## Arabidopsis thaliana CPLS1 – ATP-dependent Clp protease adapter protein CLPS1, chloroplastic

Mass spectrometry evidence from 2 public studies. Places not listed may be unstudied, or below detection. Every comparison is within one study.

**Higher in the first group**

- whole seedlings of Arabidopsis thaliana Col-0 grown 3 days in the dark; 24 h white light vs 0 h (etiolated): 5.9-fold (n=3)
- whole seedlings of Arabidopsis thaliana Col-0 grown 3 days in the dark; 72 h white light vs 0 h (etiolated): 2.5-fold (n=3)
- whole seedlings of Arabidopsis thaliana Col-0 grown 3 days in the dark; 96 h white light vs 0 h (etiolated): 14-fold (n=3)

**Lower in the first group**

- leaves of 28-day-old Arabidopsis thaliana plants; pNHP1 line vs wild type: 1.6-fold (n=3)
- leaves of 28-day-old Arabidopsis thaliana plants; pNHP2 line vs wild type: 1.6-fold (n=3)